dapA (4-hydroxy-tetrahydrodipicolinate synthase) in Vibrio parahaemolyticus

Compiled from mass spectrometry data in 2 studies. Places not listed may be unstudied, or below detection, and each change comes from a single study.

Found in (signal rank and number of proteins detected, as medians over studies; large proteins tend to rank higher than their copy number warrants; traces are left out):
- cultured cells — no. 360 of 2200 (1 study)
- biofilm — no. 360 of 1600 (1 study)

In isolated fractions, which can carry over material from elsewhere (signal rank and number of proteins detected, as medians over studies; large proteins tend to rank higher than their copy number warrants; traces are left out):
- cultured cells, culture medium — no. 250 of 1200 (1 study)